VPS8 Uncharacterized protein, Gallus gallus

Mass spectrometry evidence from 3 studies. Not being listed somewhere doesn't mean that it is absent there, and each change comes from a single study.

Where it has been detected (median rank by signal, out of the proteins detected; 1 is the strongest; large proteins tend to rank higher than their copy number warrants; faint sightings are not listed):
brain [no. 3500 of 6300 (1 study)]
chondrogenic micromass culture [no. 3800 of 5900 (1 study)]

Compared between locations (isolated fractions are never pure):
migrasomes (trypsin) vs cell body — Gallus gallus embryo cells — 1.4x lower (n=2)